# SPAST (Spastin) in Chlorocebus sabaeus

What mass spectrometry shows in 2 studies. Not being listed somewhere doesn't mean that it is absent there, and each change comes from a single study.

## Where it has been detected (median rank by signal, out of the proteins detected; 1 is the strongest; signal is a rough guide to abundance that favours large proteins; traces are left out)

• Vero E6 cells | #1900 of 4000 (1 study)
• Vero E6 cells (Chlorocebus sabaeus with Severe acute respiratory syndrome coronavirus 2) | #2800 of 4300 (1 study)
• COS-7 cells | #5100 of 7900 (1 study)